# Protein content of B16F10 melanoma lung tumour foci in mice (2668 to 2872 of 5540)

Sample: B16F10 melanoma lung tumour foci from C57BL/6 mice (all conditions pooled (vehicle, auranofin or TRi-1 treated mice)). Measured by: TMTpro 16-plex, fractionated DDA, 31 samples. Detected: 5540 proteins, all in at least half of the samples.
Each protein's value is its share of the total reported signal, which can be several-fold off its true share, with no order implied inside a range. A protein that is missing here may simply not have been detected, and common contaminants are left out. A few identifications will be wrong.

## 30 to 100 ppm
gene	name
Acp6	Lysophosphatidic acid phosphatase type 6
Acsl3	Fatty acid CoA ligase Acsl3
Actr10	Actin-related protein 10
Adar	Double-stranded RNA-specific adenosine deaminase
Ampd2	AMP deaminase 2
Ankrd13a	Ankyrin repeat domain-containing protein 13A
Anp32e	Acidic leucine-rich nuclear phosphoprotein 32 family member E
Ap1g2	AP-1 complex subunit gamma-like 2
Apool	MICOS complex subunit Mic27
App	Amyloid-beta precursor protein
Arfgap1	ADP-ribosylation factor GTPase-activating protein 1
Arhgef6	Rho guanine nucleotide exchange factor 6
Armc1	Armadillo repeat-containing protein 1
Armc10	Armadillo repeat-containing protein 10
As3mt	Arsenite methyltransferase
Atp11a	Phospholipid-transporting ATPase IH
Atp5me	ATP synthase F(0) complex subunit e, mitochondrial
Babam1	BRISC and BRCA1-A complex member 1
Bicd1	Protein bicaudal D homolog 1
Bles03	UPF0696 protein C11orf68 homolog
Bzw2	eIF5-mimic protein 1
Casp1	Caspase-1
Cav2	Caveolin-2
Ccdc50	Coiled-coil domain-containing protein 50
Cd2bp2	CD2 antigen cytoplasmic tail-binding protein 2
Cd81	CD81 antigen
Cd84	SLAM family member 5
Cdh13	Cadherin-13
Cdkn1b	Cyclin-dependent kinase inhibitor 1B
Clip2	CAP-Gly domain-containing linker protein 2
Cops7a	COP9 signalosome complex subunit 7a
Cox7c	Cytochrome c oxidase subunit 7C, mitochondrial
Cryab	Alpha-crystallin B chain
Cryz	Quinone oxidoreductase
Csprs	Component of Sp100-rs
Cttnbp2nl	CTTNBP2 N-terminal-like protein
Dcakd	Dephospho-CoA kinase domain-containing protein
Dda1	DET1- and DDB1-associated protein 1
Ddx47	Probable ATP-dependent RNA helicase DDX47
Dhdh	Trans-1,2-dihydrobenzene-1,2-diol dehydrogenase
Dhx29	ATP-dependent RNA helicase DHX29
Dmxl2	DmX-like protein 2
Dnaaf5	Dynein axonemal assembly factor 5
Dpp9	Dipeptidyl peptidase 9
Dr1	Protein Dr1
Drg1	Developmentally-regulated GTP-binding protein 1
Ecm1	Extracellular matrix protein 1
Efemp2	EGF-containing fibulin-like extracellular matrix protein 2
Enah	Protein enabled homolog
Endod1	Endonuclease domain-containing 1 protein
Eny2	Transcription and mRNA export factor ENY2
Epdr1	Mammalian ependymin-related protein 1
Evpl	Envoplakin
Exoc1	Exocyst complex component 1
Exoc3	Exocyst complex component 3
Exosc6	Exosome complex component MTR3
Faf1	FAS-associated factor 1
Fam3c	Protein FAM3C
Fbln2	Fibulin-2
Fcgrt	IgG receptor FcRn large subunit p51
Fcho2	F-BAR domain only protein 2
Fdx1	Adrenodoxin, mitochondrial
Fmnl2	Formin-like protein 2
Fxn	Frataxin, mitochondrial
Galnt2	Polypeptide N-acetylgalactosaminyltransferase 2
Gatad2b	Transcriptional repressor p66-beta
Gcdh	Glutaryl-CoA dehydrogenase, mitochondrial
Glrx5	Glutaredoxin-related protein 5, mitochondrial
Golim4	Golgi integral membrane protein 4
Gopc	Golgi-associated PDZ and coiled-coil motif-containing protein
Gpc1	Glypican-1
Gpihbp1	Glycosylphosphatidylinositol-anchored high density lipoprotein-binding protein 1
Grpel1	GrpE protein homolog 1, mitochondrial
Gtf2b	Transcription initiation factor IIB
Gtf3c1	General transcription factor 3C polypeptide 1
Hacd2	Very-long-chain (3R)-3-hydroxyacyl-CoA dehydratase 2
Hmgcs1	Hydroxymethylglutaryl-CoA synthase, cytoplasmic
Hmgn1	Non-histone chromosomal protein HMG-14
Hs1bp3	HCLS1-binding protein 3
Hspa2	Heat shock-related 70 kDa protein 2
Hspbp1	Hsp70-binding protein 1
Ido1	Indoleamine 2,3-dioxygenase 1
Ikbkg	NF-kappa-B essential modulator
Ilvbl	2-hydroxyacyl-CoA lyase 2
Imp4	U3 small nucleolar ribonucleoprotein protein IMP4
Iqsec1	IQ motif and SEC7 domain-containing protein 1
Itgb3	Integrin beta-3
Iws1	Protein IWS1 homolog
Kif2a	Kinesin-like protein KIF2A
Kpna6	Importin subunit alpha-7
Kras	GTPase KRas
Lancl1	Glutathione S-transferase LANCL1
Lsm12	Protein LSM12
Luzp1	Leucine zipper protein 1
Magoh/Magohb	Protein mago nashi homolog
Man2b1	Lysosomal alpha-mannosidase
Map9	Microtubule-associated protein 9
Mapk14	Mitogen-activated protein kinase 14
Mecp2	Methyl-CpG-binding protein 2
Mettl26	Methyltransferase-like 26
Mfap1b/Mfap1a	Microfibrillar-associated protein 1B
Mgst1	Microsomal glutathione S-transferase 1
Micos13	MICOS complex subunit MIC13
Mndal	Myeloid cell nuclear differentiation antigen-like protein
Mob4	MOB-like protein phocein
Mpc2	Mitochondrial pyruvate carrier 2
Mta1	Metastasis-associated protein MTA1
Myzap	Myocardial zonula adherens protein
Naa20	N-alpha-acetyltransferase 20
Naprt	Nicotinate phosphoribosyltransferase
Ndrg3	Protein NDRG3
Nek9	Serine/threonine-protein kinase Nek9
Nenf	Neudesin
Nfkb2	Nuclear factor NF-kappa-B p100 subunit
Nubp1	Cytosolic Fe-S cluster assembly factor NUBP1
Nup160	Nuclear pore complex protein Nup160
Nup62	Nuclear pore glycoprotein p62
Nxf1	Nuclear RNA export factor 1
Olfml3	Olfactomedin-like protein 3
Osbpl9	Oxysterol-binding protein-related protein 9
Osgep	tRNA N6-adenosine threonylcarbamoyltransferase
Pard3	Partitioning defective 3 homolog
Patj	InaD-like protein
Pcm1	Pericentriolar material 1 protein
Pdia5	Protein disulfide-isomerase A5
Per3	Period circadian protein homolog 3
Pex19	Peroxisomal biogenesis factor 19
Phf11	PHD finger protein 11
Phip	PH-interacting protein
Phldb2	Pleckstrin homology-like domain family B member 2
Pi4k2a	Phosphatidylinositol 4-kinase type 2-alpha
Pkn2	Serine/threonine-protein kinase N2
Poglut1	Protein O-glucosyltransferase 1
Polr1c	DNA-directed RNA polymerases I and III subunit RPAC1
Pon1	Serum paraoxonase/arylesterase 1
Ppp1r12c	Protein phosphatase 1 regulatory subunit 12C
Ppt2	Lysosomal thioesterase PPT2
Prrc2a	Protein PRRC2A
Psmb6	Proteasome subunit beta type-6
Psmd10	26S proteasome non-ATPase regulatory subunit 10
Psmf1	Proteasome inhibitor PI31 subunit
Psmg1	Proteasome assembly chaperone 1
Ptges2	Prostaglandin E synthase 2
Pyhin1/Ifi214	Pyrin and HIN domain-containing protein 1
Rabac1	Prenylated Rab acceptor protein 1
Rad21	Double-strand-break repair protein rad21 homolog
Rassf2	Ras association domain-containing protein 2
Rbbp7	Histone-binding protein RBBP7
Reep5	Receptor expression-enhancing protein 5
Rexo2	Oligoribonuclease, mitochondrial
Ripk1	Receptor-interacting serine/threonine-protein kinase 1
Ripor1	Rho family-interacting cell polarization regulator 1
Rmdn3	Regulator of microtubule dynamics protein 3
Rpa3	Replication protein A 14 kDa subunit
Rps6ka1	Ribosomal protein S6 kinase alpha-1
Rrp9	U3 small nucleolar RNA-interacting protein 2
Sash1	SAM and SH3 domain-containing protein 1
Satb1	DNA-binding protein SATB1
Selenoo	Protein adenylyltransferase SelO, mitochondrial
Serpinf2	Alpha-2-antiplasmin
Sftpc	Surfactant protein C
Sh3pxd2b	SH3 and PX domain-containing protein 2B
Sigmar1	Sigma non-opioid intracellular receptor 1
Slc27a4	Long-chain fatty acid transport protein 4
Smarcc2	SWI/SNF complex subunit SMARCC2
Smpd1	Sphingomyelin phosphodiesterase
Snap29	Synaptosomal-associated protein 29
Snf8	Vacuolar-sorting protein SNF8
Sord	Sorbitol dehydrogenase
Sparcl1	SPARC-like protein 1
Srsf10	Serine/arginine-rich splicing factor 10
Sumf2	Inactive C-alpha-formylglycine-generating enzyme 2
Supt4h1b/Supt4h1a	Transcription elongation factor SPT4-B
Szrd1	SUZ RNA-binding domain-containing
Taco1	Translational activator of cytochrome c oxidase 1
Tax1bp3	Tax1-binding protein 3
Tbc1d1	TBC1 domain family member 1
Tbc1d9b	TBC1 domain family member 9B
Tbrg4	FAST kinase domain-containing protein 4
Tmem160	Transmembrane protein 160
Tmem87a	Transmembrane protein 87A
Tmf1	TATA element modulatory factor
Tomm20	Mitochondrial import receptor subunit TOM20 homolog
Tomm22	Mitochondrial import receptor subunit TOM22 homolog
Tor1aip2	Torsin-1A-interacting protein 2
Trappc5	Trafficking protein particle complex subunit 5
Trim3	Tripartite motif-containing protein 3
Tsg101	Tumor susceptibility gene 101 protein
Tsnax	Translin-associated protein X
Tubb4a	Tubulin beta-4A chain
Uaca	Uveal autoantigen with coiled-coil domains and ankyrin repeats
Uba5	Ubiquitin-like modifier-activating enzyme 5
Ubap2	Ubiquitin-associated protein 2
Ube3c	Ubiquitin-protein ligase E3C
Ubr5	E3 ubiquitin-protein ligase UBR5
Uckl1	Uridine-cytidine kinase-like 1
Vav1	Proto-oncogene vav
Vps39	Vam6/Vps39-like protein
Vsir	V-type immunoglobulin domain-containing suppressor of T-cell activation
Vti1a	Vesicle transport through interaction with t-SNAREs homolog 1A
Washc4	WASH complex subunit 4
Wdr37	WD repeat-containing protein 37
Xab2	Pre-mRNA-splicing factor SYF1
Ybx3	Y-box-binding protein 3
Zc3h11a	Zinc finger CCCH domain-containing protein 11A